Title: PE P-20:0_18:2

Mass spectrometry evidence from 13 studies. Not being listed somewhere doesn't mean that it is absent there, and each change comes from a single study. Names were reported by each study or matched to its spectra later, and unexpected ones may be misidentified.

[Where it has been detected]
  blood plasma (Mus musculus) | 3 studies
  liver (Mus musculus) | 2 studies
  dried blood spots (Homo sapiens) | 1 study
  blood serum (Homo sapiens) | 1 study
  blood plasma (Homo sapiens) | 1 study
  HT-1080 cells (Homo sapiens) | 1 study
  brown adipose tissue (Mus musculus) | 1 study
  skeletal muscle (Mus musculus) | 1 study
  small intestine (Mus musculus) | 1 study
  heart (Mus musculus) | 1 study
  inguinal adipose tissue (Mus musculus) | 1 study
  perigonadal adipose tissue (Mus musculus) | 1 study
  lung (Mus musculus) | 1 study
  heart ventricle (Mus musculus) | 1 study

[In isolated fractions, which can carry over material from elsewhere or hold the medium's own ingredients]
  skeletal muscle, mitochondria (Homo sapiens) | 1 study
  heart, mitochondria (Mus musculus) | 1 study
  kidney cortex, mitochondria (Rattus norvegicus) | 1 study

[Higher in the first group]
  swim training (4 weeks) vs non-swimming [blood plasma of adult male FVB/N mice]: 1.9× (n=6)
  swim training (4 weeks) vs non-swimming [hearts (ventricles) of adult male FVB/N mice]: 1.9× (n=6)

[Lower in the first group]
  alkylglycerol diet vs standard chow, in dilated cardiomyopathy [blood plasma of 26-week-old female mice]: 3.2× (n=7)
  alkylglycerol diet vs standard chow, in non-transgenic mice [blood plasma of 26-week-old female mice]: 6× (n=11)
  alkylglycerol diet vs standard chow, in dilated cardiomyopathy [blood plasma of 26-week-old male mice]: 2.2× (n=8)
  alkylglycerol diet vs standard chow, in dilated cardiomyopathy [ventricles of 26-week-old female mice]: 1.7× (n=7)
  alkylglycerol diet vs standard chow, in non-transgenic mice [ventricles of 26-week-old female mice]: 2.4× (n=11)
  alkylglycerol diet vs standard chow, in dilated cardiomyopathy [ventricles of 26-week-old male mice]: 1.8× (n=8)
  alkylglycerol diet vs standard chow, in non-transgenic mice [ventricles of 26-week-old male mice]: 2.4× (n=7)